== CDK5RAP1 – Mitochondrial tRNA methylthiotransferase CDK5RAP1, Homo sapiens [Q96SZ6] ==

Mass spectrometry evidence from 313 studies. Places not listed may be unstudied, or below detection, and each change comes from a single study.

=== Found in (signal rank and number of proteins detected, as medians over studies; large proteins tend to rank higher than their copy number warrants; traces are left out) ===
IMR-90 cells | rank 540 of 8800 (1 study)
D283 Med cells | rank 2100 of 9600 (1 study)
pancreatic cancer cells | rank 1700 of 6300 (3 studies, 1500 to 3500)
hESC-derived organoids | rank 2000 of 7200 (1 study)
1321N1 cells | rank 2400 of 11000 (1 study)
K029A cells | rank 2100 of 6600 (1 study)
Mast97 cells | rank 2400 of 8700 (1 study)
HCT-15 cells | rank 2000 of 5400 (1 study)
MAST109 cells | rank 2500 of 8700 (1 study)
RC-K8 cells | rank 2500 of 7800 (1 study)
Flp-In T-REx 293 cells | rank 2600 of 8300 (1 study)
urothelial tumoroids | rank 1800 of 3800 (1 study)
NCI-H929 cells | rank 2700 of 8500 (1 study)
JJN-3 cells | rank 2700 of 8400 (1 study)
BT-20 cells | rank 2700 of 8100 (1 study)
KCNR cells | rank 2800 of 8700 (1 study)
SU.86.86 cells | rank 2700 of 7900 (1 study)
HMC3 cells | rank 2800 of 8100 (2 studies, 2400 to 3100)
KYSE-270 cells | rank 2800 of 8300 (1 study)
SW1463 cells | rank 2900 of 8600 (1 study)
N/TERT-1 keratinocytes | rank 2600 of 6900 (1 study)
Caco-2 cells | rank 2400 of 5700 (4 studies, 610 to 3100)
Huh7 cells (Homo sapiens with MERS coronavirus) | rank 2700 of 6900 (1 study)
OV231 cells | rank 2800 of 7200 (1 study)
LS174T cells | rank 2500 of 6000 (1 study)
A549 cells (Homo sapiens with Simian adenovirus Y25 with Severe acute respiratory syndrome coronavirus 2) | rank 2700 of 6400 (1 study)
PEO1 cells | rank 2700 of 6300 (1 study)
EA.hy926 cells | rank 3000 of 7900 (2 studies, 2400 to 3500)
Caco-2 cells (Homo sapiens with Severe acute respiratory syndrome coronavirus 2) | rank 2700 of 5900 (2 studies, 2100 to 3200)
urothelial tumor cells | rank 2100 of 3700 (1 study)
iPSC-derived macrophages | rank 3400 of 9100 (1 study)
HEK293 Flp-In cells | rank 3200 of 8400 (1 study)
KM12L4a cells | rank 2700 of 5600 (1 study)
SEM cells | rank 3200 of 8100 (1 study)
HL-60 cells | rank 2700 of 5900 (1 study)
HUVEC-CS cells | rank 2800 of 5900 (1 study)
HSC-6 cells | rank 2000 of 3200 (1 study)
RKO cells | rank 3100 of 7100 (4 studies, 2600 to 3700)
low-grade serous ovarian cancer cells | rank 2100 of 3400 (1 study)
GP2d cells | rank 2900 of 6200 (1 study)
fibroblasts | rank 3200 of 7600 (1 study)
A431 cells | rank 3300 of 8000 (2 studies, 2400 to 4200)
T-REx-293 cells | rank 3500 of 8900 (1 study)
colorectal cancer organoids | rank 2900 of 6300 (2 studies, 2600 to 3300)
A673 cells | rank 3000 of 6300 (1 study)
SW1990 cells | rank 3100 of 7000 (1 study)
HepG2 cells | rank 3200 of 7200 (15 studies, middle half 2500 to 3700)
KM12 cells | rank 2800 of 5500 (2 studies, 1900 to 3700)
Huh7 cells (Homo sapiens with SARS coronavirus) | rank 3000 of 6500 (1 study)
LS180 cells | rank 3900 of 11000 (1 study)
HepAD38 cells | rank 2500 of 4400 (1 study)
RD cells | rank 3400 of 7700 (2 studies, 2400 to 4300)
CD4+ T cells | rank 3400 of 7700 (1 study)
patient-derived tumoroids | rank 3100 of 6600 (1 study)
HCT116 cells | rank 3200 of 6700 (16 studies, middle half 3000 to 3600)
H1299 cells | rank 3400 of 7500 (2 studies, 3400 to 3500)
22Rv1 cells | rank 3200 of 6700 (3 studies, 3200 to 4200)
OCI-Ly1 cells | rank 3600 of 7900 (1 study)
SK-MEL-2 cells | rank 3300 of 6600 (1 study)
Huh7 cells | rank 3500 of 7500 (8 studies, middle half 2600 to 3700)
HT-1080 cells | rank 3800 of 8500 (2 studies, 3600 to 3900)
Huh7 cells (Homo sapiens with Severe acute respiratory syndrome coronavirus 2) | rank 3500 of 7600 (1 study)
293T cells (Homo sapiens with Severe acute respiratory syndrome coronavirus 2) | rank 3600 of 7600 (1 study)
A2780 cells | rank 3600 of 7600 (2 studies, 2400 to 4800)
prostate cancer cells | rank 3800 of 8400 (2 studies, 2600 to 5000)
fibroblasts (Homo sapiens with Human betaherpesvirus 5) | rank 3500 of 6900 (1 study)
NALM-6 cells | rank 3800 of 8100 (1 study)
LS1034 cells | rank 3800 of 7900 (1 study)
MDA-MB-468 cells | rank 3500 of 6700 (3 studies, 3000 to 3600)
HEK293T cells | rank 3700 of 7300 (16 studies, middle half 3300 to 4200)
OV81.2 cells | rank 3600 of 7200 (1 study)
HFFF-TERT fibroblasts (Homo sapiens with Human betaherpesvirus 5) | rank 3800 of 7800 (1 study)
K562 cells | rank 3600 of 7000 (14 studies, middle half 3100 to 4300)
Panc-1 cells | rank 3800 of 7800 (3 studies, 3300 to 5400)
HaCaT cells (Homo sapiens with Human alphaherpesvirus 1) | rank 3300 of 5800 (1 study)
BE(2)-C cells | rank 3800 of 7400 (1 study)
prostate cancer organoids | rank 3700 of 7100 (1 study)
MIA PaCa-2 cells | rank 3400 of 6100 (5 studies, 2300 to 4800)
SW620 cells | rank 3600 of 6800 (3 studies, 2900 to 4500)
293T cells | rank 3800 of 7600 (1 study)
colon cancer cells | rank 3500 of 6100 (1 study)
MDA-MB-231-LM2 cells | rank 3300 of 5600 (1 study)
U2OS cells | rank 3600 of 6700 (9 studies, middle half 3400 to 4600)
OVCAR-3 cells | rank 4100 of 8700 (2 studies, 3500 to 4700)
MEL202 R625G-DEG cells | rank 4000 of 7900 (1 study)
MDA-MB-231 cells | rank 3600 of 6600 (9 studies, middle half 3400 to 5200)
iPSC-derived cardiomyocytes | rank 4100 of 8600 (2 studies, 3900 to 4400)
U-87 MG cells | rank 4000 of 7900 (2 studies, 3200 to 4700)
HAP1 cells | rank 3800 of 7200 (8 studies, middle half 3400 to 3900)
BLM cells | rank 3900 of 7700 (1 study)
T-ALL cells | rank 3900 of 7500 (1 study)
iPSC-derived dopaminergic neurons | rank 4200 of 8800 (1 study)
A549 cells | rank 3900 of 7400 (12 studies, middle half 2900 to 4700)
cervical squamous cell carcinoma cells | rank 3600 of 6300 (1 study)
MCF7 cells | rank 4100 of 8300 (5 studies, 2800 to 5600)
KM12C cells | rank 3800 of 6800 (1 study)
OVCAR-8 cells | rank 3700 of 6600 (1 study)
HFF-1 cells (Homo sapiens with Human betaherpesvirus 5) | rank 3300 of 5100 (1 study)
T cells | rank 3100 of 4400 (1 study)
SK-MEL-28 cells | rank 4800 of 11000 (1 study)
VL-17A cells | rank 3600 of 6100 (1 study)
Ramos cells | rank 3800 of 6700 (2 studies, 3800 to 3900)
induced pluripotent stem cells | rank 4100 of 7800 (11 studies, middle half 3700 to 4300)
SW480 cells | rank 3900 of 6900 (7 studies, 2900 to 5300)
SCaBER cells | rank 3500 of 5400 (1 study)
A549-ACE2 cells | rank 3800 of 6300 (1 study)
glioma stem cells | rank 4400 of 8500 (2 studies, 3600 to 5100)
A375 cells | rank 4100 of 7400 (4 studies, 3200 to 4600)
mesenchymal stem cells | rank 4000 of 6800 (1 study)
lymphoma cell lines | rank 4600 of 9100 (1 study)
SNU-C5 cells (Homo sapiens with Escherichia coli) | rank 4600 of 9100 (1 study)
Calu-3 cells | rank 4200 of 7400 (2 studies, 3300 to 5000)
cancer cell lines | rank 4000 of 6900 (2 studies, 3700 to 4400)
HFFF2 cells (Homo sapiens with Human betaherpesvirus 5) | rank 4000 of 6800 (1 study)
HEK293 cells | rank 4200 of 7500 (19 studies, middle half 3900 to 4700)
WM239A cells | rank 4100 of 7200 (1 study)
SK-N-BE(2) cells | rank 4200 of 7600 (1 study)
SNU-C5 cells | rank 4400 of 8000 (1 study)
MM.1S cells | rank 4500 of 8300 (1 study)
KM12SM cells | rank 4000 of 6700 (1 study)
PSN1 cells | rank 4700 of 8900 (1 study)
induced hepatocytes | rank 3800 of 5900 (1 study)
NCI-H2030 cells | rank 4400 of 7900 (1 study)
gastric cancer cell lines | rank 4300 of 7500 (1 study)
NCI-H660 cells | rank 4900 of 9500 (1 study)
pluripotent stem cells | rank 3800 of 5600 (1 study)
U1 cells (Homo sapiens with Human immunodeficiency virus 1) | rank 4100 of 6400 (1 study)
kidney tubular epithelial cells | rank 4800 of 9200 (1 study)
cultured breast cell line | rank 4200 of 6900 (1 study)
COR-L24 cells | rank 4700 of 8500 (1 study)
MCF10A cells | rank 4400 of 7400 (3 studies, 3500 to 5200)
MEG-01 cells | rank 4400 of 7400 (1 study)
Panc 10.05 cells | rank 3800 of 5500 (1 study)
T47D cells | rank 3800 of 5600 (1 study)
HPAC cells | rank 4000 of 6100 (1 study)
SUM159PT cells | rank 4100 of 6400 (2 studies, 3700 to 4600)
H460 cells | rank 4200 of 6500 (1 study)
embryonic stem cells | rank 4700 of 8100 (4 studies, 3800 to 6600)
HT-29 cells | rank 4700 of 8300 (4 studies, 2700 to 6000)
DLD-1 cells | rank 4900 of 8900 (3 studies, 4000 to 5000)
glioblastoma cells | rank 4900 of 8700 (2 studies, 3100 to 6700)
HCCLM3 cells | rank 4100 of 5800 (1 study)
SKOV3-IP1 cells | rank 4200 of 6300 (1 study)
Flp-In 293 cells | rank 4700 of 7700 (1 study)
U937 cells | rank 4600 of 7300 (1 study)
trophectoderm-like cells | rank 5000 of 8600 (1 study)
SK-MEL-147 cells | rank 4800 of 8000 (1 study)
HaCaT cells | rank 4900 of 8400 (3 studies, 3300 to 5200)
melanoma | rank 4600 of 7300 (1 study)
MFM223 and MDA-MB-231 cells | rank 4500 of 6900 (1 study)
SH-SY5Y cells | rank 5300 of 9400 (3 studies, 3200 to 5600)
A549-ACE2 cells (Homo sapiens with Severe acute respiratory syndrome coronavirus 2) | rank 4300 of 6300 (1 study)
foreskin fibroblasts | rank 5200 of 9000 (1 study)
PC-3 cells | rank 4800 of 7600 (3 studies, 4000 to 4900)
A549 cells (Homo sapiens with Influenza A virus) | rank 5200 of 8800 (2 studies, 4400 to 5900)
Calu-3 cells (Homo sapiens with Severe acute respiratory syndrome coronavirus 2) | rank 4700 of 7400 (3 studies, 3800 to 5200)
NCI-H1975 cells | rank 5000 of 7900 (1 study)
cholangiocytes | rank 4800 of 7500 (1 study)
BT-549 cells | rank 4800 of 7500 (1 study)
LPS141 cells | rank 5100 of 8200 (1 study)
GAMG cells | rank 4800 of 7400 (1 study)
embryoid bodies | rank 4800 of 7200 (1 study)
LNCaP cells | rank 4900 of 7600 (2 studies, 4100 to 5800)
Merkel cell carcinoma xenograft tumor (Homo sapiens with Mus musculus) | rank 5900 of 11000 (1 study)
LP-1 cells | rank 5200 of 8100 (1 study)
hTERT RPE-1 cells | rank 4800 of 7100 (1 study)
cultured cancer cells | rank 5200 of 8300 (1 study)
H441 cells | rank 5200 of 7700 (2 studies)
MD55A3 cells | rank 5300 of 7700 (1 study)

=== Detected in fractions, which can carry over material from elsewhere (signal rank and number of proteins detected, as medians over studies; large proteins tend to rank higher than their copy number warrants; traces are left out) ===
K562 cells, mitochondria | rank 450 of 3100 (1 study)
U2OS cells, mitochondria | rank 480 of 2100 (1 study)
HEK293 cells, mitochondria | rank 710 of 3000 (2 studies, 260 to 1200)

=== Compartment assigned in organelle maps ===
mitochondrion | U2OS cells, NCI-H1975 cells, NCI-H2009 cells, Flp-In 293 cells, MRC-5 cells, fibroblasts, liver, HEK293 cells, SGBS adipocytes, CFBE41o- cells
mitochondrial matrix | HEK293 cells, HCC827 cells, NCI-H322 cells, U251 cells

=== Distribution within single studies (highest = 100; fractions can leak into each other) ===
biliary tract cancer cell lines 100, pleura cancer cell lines 91, soft tissue cancer cell lines 70, liver cancer cell lines 69, down to haematopoietic and lymphoid cancer cell lines 40
HCC1937 cells 100, HCC1569 cells 84, BT-549 cells 70, LCC2 cells 67, down to MCF7 cells 47
SU.86.86 cells 100, KYSE-270 cells 93, COR-L24 cells 32, TT cells 15
HEK293T cells 100, CAL-33 cells 82, SK-N-AS cells 66, Jurkat cells 30
HepG2 cells 100, HuH-6 cells 84, HuH-1 cells 74, HLE cells 72, down to SNU-387 cells 6
SK-MEL-2 cells 100, BLM cells 96, A431 cells 86, NCI-H2030 cells 74, down to Jurkat cells 20
SW1990 cells 100, MIA PaCa-2 cells 70, HPAC cells 51, Panc 10.05 cells 51, down to AsPC-1 cells 29
HepG2 cells 100, Huh-6 cells 84, HuH-1 cells 75, HLE cells 72, down to SNU-387 cells 6
K562 cells 100, MOLM-16 cells 71, NOMO-1 cells 34
fractions of MDA-MB-231 cells: motile vesicles 100, blebbisomes 38, large extracellular vesicles 30

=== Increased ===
ZDHHC9 knockdown vs control shRNA [human 143B osteosarcoma cells]: 2x (n=3)
EBV infection (2 days) vs uninfected [primary B cells isolated from human peripheral blood and cultured]: 2.9x (n=3)
EBV infection (4 days) vs uninfected [primary B cells isolated from human peripheral blood and cultured]: 2.6x (n=3)
EBV infection (7 days) vs uninfected [primary B cells isolated from human peripheral blood and cultured]: 1.8x (n=3)
EBV infection (14 days) vs uninfected [primary B cells isolated from human peripheral blood and cultured]: 1.9x (n=3)
EBV infection (28 days) vs uninfected [primary B cells isolated from human peripheral blood and cultured]: 1.7x (n=3)
colon tumour vs non-tumour mucosa [extracellular vesicles isolated from the interstitium of human colon tissue]: 2.3x (n=10)
MFN2-FLAG re-expression vs MFN2 knockout [human HEK293 cells]: 1.6x (n=5)
HCMV infection (48 h) vs mock, in wild-type cells [human HFF-1 foreskin fibroblasts]: quantified only in WT HCMV 48h (n=4)
HCMV infection (72 h) vs mock, in ZAP knockout cells [human HFF-1 foreskin fibroblasts]: quantified only in KO HCMV 72h (n=4)
iPSC 201B7 vs parental dermal fibroblasts [human induced pluripotent stem cells 201B7 vs human dermal fibroblasts HDF1388 in culture]: 3.6x (n=3)
48 h after enzymatic dissociation vs undissociated monolayer [human induced pluripotent stem cell-derived retinal pigment epithelium monolayers]: 1.3x (n=3)
rosiglitazone vs DMSO (4 days) [in vitro differentiated human SGBS adipocytes]: 1.6x (n=4)
10 µM TBBPS vs DMSO (4 days) [in vitro differentiated human SGBS adipocytes]: 1.6x (n=4)
rosiglitazone vs DMSO (8 days) [in vitro differentiated human SGBS adipocytes]: 1.8x (n=3)
10 µM TBBPS vs DMSO (8 days) [in vitro differentiated human SGBS adipocytes]: 1.8x (n=4)
10 µM TCBPS vs DMSO (8 days) [in vitro differentiated human SGBS adipocytes]: 1.8x (n=4)
chronic vs acute stimulation at day 8 [in vitro stimulated primary human T cells]: 3x (n=3)

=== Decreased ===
gefitinib (48 h) vs untreated, both with control siRNA [human A431 epidermoid carcinoma cells]: 1.4x (n=3)
gefitinib (48 h) vs untreated, both with BCL6 siRNA [human A431 epidermoid carcinoma cells]: 1.4x (n=3)
SARS-CoV-2 infection (24 h) vs uninfected [human A549-ACE2 cells]: 1.5x (n=2)
SARS-CoV-2 infection (24 h) vs mock [human Calu-3 cells]: 1.3x (n=3)
day 43 vs day 0 of differentiation [human cerebral organoids derived from stem cells]: 1.6x (n=4)
cortical organoids (IDMA medium) vs undifferentiated iPSCs [10-week cortical organoids differentiated from human induced pluripotent stem cells vs human induced pluripotent stem cells (UCLiOO017-A-1 line)]: quantified only in iPSC (n=3)
covalent PIN1 inhibitor CL41 vs DMSO [cultured human cells]: 1.7x (n=2)
covalent PIN1 inhibitor CL71 vs DMSO [cultured human cells]: 1.4x (n=2)
Torin vs DMSO [cultured human cells (FamC set)]: 1.3x (n=4)
cysteine vs untreated [human cultured cells]: 2.2x (n=3)
GC7 vs untreated [human DU145 prostate cancer cells]: quantified only in DU145 control (n=3)
embryoid bodies vs iPSCs [embryoid bodies differentiated from human hi12 iPSCs vs human hi12 induced pluripotent stem cells]: 1.6x (n=3)
embryoid body differentiation vs undifferentiated stem cells [embryoid bodies differentiated from human H9 embryonic stem cells vs human H9 embryonic stem cells]: 1.4x (n=3)
embryoid body differentiation vs undifferentiated stem cells [embryoid bodies differentiated from human HS980 embryonic stem cells vs human HS980 embryonic stem cells]: 1.4x (n=3)
YRDC knockdown vs control knockdown, both in high threonine medium [human GSC456 glioblastoma stem cells]: 1.3x (n=4)
auxin-induced UPF1 depletion (24 h) vs DMSO [human HCT116 cells with auxin-inducible degron-tagged UPF1]: 2x (n=4)
indisulam (24 h) vs DMSO [human HCT116 cells]: 1.6x (n=6)
MRPS27 knockout vs wild type [human HEK293 cells]: quantified only in wild-type (n=4)
BI03058451 (1 µM, 24 h) vs DMSO [human HEK293 cells]: 1.3x (n=3)
cycloheximide (100 µg/ml, 24 h) vs DMSO [human HEK293 cells]: 1.3x (n=3)
MFN2 knockout vs wild type [human HEK293 cells]: 1.8x (n=5)
COX6B1 knockout vs wild type [human HEK293 cells]: 2.6x (n=3)
ATP5F1B knockout vs wild type [human HEK293 cells]: 2x (n=3)
doxycycline-induced SPG7 E409Q vs uninduced (DMSO) [human HEK cells with inducible His-tagged SPG7]: 1.9x (n=5)
chronic heat stress 39 °C for 1 day vs 37 °C, Hsp90α knockout [human HEK293T cells]: 1.5x (n=3)
chronic heat stress 39 °C for 4 days vs 37 °C, Hsp90α knockout [human HEK293T cells]: 2.2x (n=3)
chronic heat stress 39 °C for 1 day vs 37 °C, Hsp90β knockout [human HEK293T cells]: 1.8x (n=3)
chronic heat stress 39 °C for 4 days vs 37 °C, Hsp90β knockout [human HEK293T cells]: 2.6x (n=3)
DMAC1 knockout vs wild type [human HEK293T cells]: 2.6x (n=3)
elesclomol with CuCl2 vs vehicle (DMSO) [human HT-1080 fibrosarcoma cells]: 1.8x (n=3)
RSL3 vs vehicle (DMSO) [human HT-1080 fibrosarcoma cells]: 1.3x (n=3)
PHD2 and GSTP1 double knockout vs control [human HT29 colorectal cancer cells]: 1.9x (n=3)
SARS-CoV infection (24 h) vs mock [human Huh7 hepatoma cells]: 1.3x (n=3)
10 mM FAC with copper vs untreated [human Huh7 hepatoma cells]: 1.6x (n=4)
DMAG-17 (3 days) vs untreated [proliferative early-passage human IMR90 lung fibroblasts]: 1.5x (n=3)
serum starvation (0.01% FBS, 1 day) vs complete medium [proliferative early-passage human IMR90 lung fibroblasts]: 1.8x (n=3)
induced hepatocytes vs iPSCs, both control [induced hepatocytes differentiated from human iPSCs in culture vs human induced pluripotent stem cells]: 3.3x (n=5)
day 2 vs day 0 of neuronal differentiation [H9 human embryonic stem cells differentiating into induced neurons by NGN2 induction]: 1.3x (n=2)
day 4 vs day 0 of neuronal differentiation [H9 human embryonic stem cells differentiating into induced neurons by NGN2 induction]: 1.9x (n=2)
day 6 vs day 0 of neuronal differentiation [H9 human embryonic stem cells differentiating into induced neurons by NGN2 induction]: 2.5x (n=2)
day 8 vs day 0 of neuronal differentiation [H9 human embryonic stem cells differentiating into induced neurons by NGN2 induction]: 2.6x (n=2); this study has 2 more such comparisons
day 7 of neuronal induction vs undifferentiated iPSCs [human iPSC-derived cells carrying doxycycline-inducible NGN2, cultured feeder-free]: 2.4x (n=3)
day 14 of neuronal induction vs undifferentiated iPSCs [human iPSC-derived cells carrying doxycycline-inducible NGN2, cultured feeder-free]: 2.2x (n=3)
day 60 vs day 5 of maturation, wild type [human iPSC-derived cardiomyocytes]: 6.6x (n=3)
day 17 of differentiation vs day 0 [human induced pluripotent stem cells differentiated into keratinocytes in culture]: 3.8x (n=5)
day 7 of neuronal differentiation vs undifferentiated iPSCs [human KOLF2.1J iPSCs differentiated into neurons in culture]: 2.5x (n=5)
day 10 of neuronal differentiation vs undifferentiated iPSCs [human KOLF2.1J iPSCs differentiated into neurons in culture]: 3.1x (n=5)
day 14 of neuronal differentiation vs undifferentiated iPSCs [human KOLF2.1J iPSCs differentiated into neurons in culture]: 4.5x (n=5)
day 21 of neuronal differentiation vs undifferentiated iPSCs [human KOLF2.1J iPSCs differentiated into neurons in culture]: 4.7x (n=5)
day 28 of neuronal differentiation vs undifferentiated iPSCs [human KOLF2.1J iPSCs differentiated into neurons in culture]: 3.3x (n=5)
day 11 of differentiation vs day 0 iPSCs [human Ff-I01 iPSCs differentiated into hepatocyte-like cells in 2D culture]: 1.5x (n=3)
day 13 of differentiation vs day 0 iPSCs [human Ff-I01 iPSCs differentiated into hepatocyte-like cells in 2D culture]: 1.3x (n=3)
heat shock (1 h recovery) vs mock shock [NP-40-soluble proteins of human K562 cells]: 1.3x (n=3)
heat shock (2 h recovery) vs mock shock [NP-40-soluble proteins of human K562 cells]: 1.3x (n=3)
ATP6V1E1 knockdown vs non-targeting control [lysosomes isolated by Lyso-IP from human K562 CRISPRi cells (total lysosomal extract)]: 2.3x (n=3)
LNCaP prostate cancer cells vs benign RWPE-1 cells, both in MEM [human LNCaP prostate cancer cells vs human RWPE-1 benign prostate epithelial cells]: 1.5x (n=3)
compound T (48 h) vs DMSO [human LNCaP cells]: 2.3x (n=3)
day 15 of differentiation vs day 0, wild type [human LUHMES cells differentiated towards neurons in culture]: 3x (n=3)
STARD7 shRNA knockdown vs control shRNA [human MCF7 breast cancer cells]: 1.8x (n=3)
long-term estrogen-deprived (LTED) cells in their own estrogen-free medium vs parental cells in normal medium [human MCF7 breast cancer cells]: 1.6x (n=3)
long-term estrogen deprivation vs parental regular medium [human MCF7 breast cancer cells]: 2x (n=3)
palbociclib (7 days) vs DMSO, in serum-containing medium [human MDA-MB-231 breast cancer cells]: 1.5x (n=2)
palbociclib (7 days) vs DMSO, serum-free medium for the last 24 h [human MDA-MB-231 breast cancer cells]: 1.3x (n=3)
sotorasib plus JWJ-01-306 vs sotorasib alone (5 days) [human pancreatic ductal adenocarcinoma cells]: 1.6x (n=3)
PC3 prostate cancer cells vs benign RWPE-1 cells, both in MEM [human PC3 prostate cancer cells vs human RWPE-1 benign prostate epithelial cells]: 1.6x (n=3)
compound T (48 h) vs DMSO [human PC3 cells]: 4.5x (n=3)
diclofenac (6 h) vs untreated [primary human hepatocytes in culture]: 2.6x (n=3)
interleukin-6 plus diclofenac vs interleukin-6 alone (6 h) [primary human hepatocytes in culture]: 3.9x (n=3)
STAU1 knockdown vs control [human RD embryonal rhabdomyosarcoma cells]: 3.5x (n=3)
day 3 vs day 0 of neuronal induction, 2D culture [human ReNcell neural stem cells differentiated into neurons]: 2.9x (n=2)
day 8 vs day 0 of neuronal induction, 2D culture [human ReNcell neural stem cells differentiated into neurons]: 3.2x (n=2)
day 18 vs day 0 of neuronal induction, 2D culture [human ReNcell neural stem cells differentiated into neurons]: 2.4x (n=2)
10 µM TBBPA vs DMSO (4 days) [in vitro differentiated human SGBS adipocytes]: 1.9x (n=4)
10 µM TCBPA vs DMSO (4 days) [in vitro differentiated human SGBS adipocytes]: 1.7x (n=4)
10 µM TBBPA vs DMSO (8 days) [in vitro differentiated human SGBS adipocytes]: 2.7x (n=4)
differentiation for 10 days vs undifferentiated, wild type [human SH-SY5Y neuroblastoma cells]: 1.7x (n=3)
DOT1L inhibitor plus EZH2 inhibitor vs DMSO [human SU-DHL-6 diffuse large B cell lymphoma cells]: 1.6x (n=4)
hypoxia vs normoxia, both at pH 6.4 [human SW1222 colorectal cancer cells]: 1.5x (n=3)
acidic pH 6.4 vs pH 7.4, both in hypoxia [human SW1222 colorectal cancer cells]: 1.9x (n=3)
DON plus prostratin vs untreated [human U1 promonocytic cells latently infected with HIV-1]: 1.3x (n=3)
EL133 vs DMSO [human U2OS cells]: 2.3x (n=4)
EL133 vs Bardoxolone [human U2OS cells]: 1.9x (n=4)

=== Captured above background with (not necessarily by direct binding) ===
GST-Spike tail (1237-1273) pull-down vs GST alone [glutathione-Sepharose pull-downs from human 293T cell lysate]: quantified only in Full tail (n=3)
3xFLAG-AMBRA1 pull-down vs 3xFLAG alone, both with pevonedistat [anti-FLAG pull-downs from human BT-12 atypical teratoid rhabdoid tumor cells]: 4.1x (n=5)
3xFLAG-AMBRA1 pull-down vs 3xFLAG alone, both with pevonedistat [anti-FLAG pull-downs from human BT-16 atypical teratoid rhabdoid tumor cells]: 2.6x (n=5)
GTPBP8-BirA* vs mitochondrial targeting sequence-BirA* control [streptavidin pull-downs of biotinylated proteins from mitochondria of human HEK293 Flp-In T-REx cells expressing BirA* fusions]: 4.2x (n=3)
GTPBP8 S124A-BirA* vs mitochondrial targeting sequence-BirA* control [streptavidin pull-downs of biotinylated proteins from mitochondria of human HEK293 Flp-In T-REx cells expressing BirA* fusions]: 4.7x (n=3)
MTS-APEX2 labelling pull-down vs negative control [streptavidin pull-downs of biotin-labelled proteins from human HEK293 cells expressing mitochondrial matrix-targeted APEX2]: quantified only in MTS-APEX2 (n=3)
CPOX-HA pull-down vs mock [anti-HA pull-downs from human HEK293 cells]: quantified only in CPOX-HA (n=4)
Af1521 beads vs empty beads, with wild-type PARP14 expressed [Af1521 macrodomain pull-downs from human HEK293T cells expressing YFP-PARP14 vs empty control-bead pull-downs from human HEK293T cells expressing YFP-PARP14]: quantified only in WT Af1521 (n=5, technical repeats)
NUDT5-3xFlag pull-down vs untagged control pull-down [anti-FLAG pull-downs from human HEK293T cells]: 2.1x (n=3, technical repeats)
NUDT5 Y74F-3xFlag pull-down vs untagged control pull-down [anti-FLAG pull-downs from human HEK293T cells]: 2.3x (n=3, technical repeats)

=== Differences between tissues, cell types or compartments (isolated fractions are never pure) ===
membrane/organelle fraction vs cytosol, resting cells [Homo sapiens CD4+ T cells]: 3.6x higher (n=3)
foreskin fibroblasts vs H9 embryonic stem cells [Homo sapiens]: 1.6x lower (n=3)
foreskin fibroblasts vs HS980 embryonic stem cells [Homo sapiens]: 1.6x lower (n=3)
HepG2 cells vs PH5CH hepatocytes [Homo sapiens]: 2x higher (n=3)